# hup – DNA-binding protein HupB in Mycolicibacterium smegmatis

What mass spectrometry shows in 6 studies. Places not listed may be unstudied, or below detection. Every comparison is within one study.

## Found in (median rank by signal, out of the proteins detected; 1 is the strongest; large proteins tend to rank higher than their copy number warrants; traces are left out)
cultured cells	no. 22 of 3100 (6 studies, 3 to 160)

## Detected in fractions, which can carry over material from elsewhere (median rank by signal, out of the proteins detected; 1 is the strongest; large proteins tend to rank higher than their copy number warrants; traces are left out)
cultured cells, ribosomes	no. 3 of 3100 (1 study)

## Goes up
ΔaltRP deletion vs ΔaltRP complemented with the altRP operon, zinc-limited [cell lysates of Mycolicibacterium smegmatis mc2155 cultured in Sauton's medium without zinc supplementation]: 2.1-fold (n=5)
ΔaltRP deletion vs ΔaltRP complemented with the altRP operon, zinc-limited [ribosomes purified by sucrose cushion from Mycolicibacterium smegmatis mc2155 cultured in Sauton's medium without zinc supplementation]: 2.2-fold (n=5)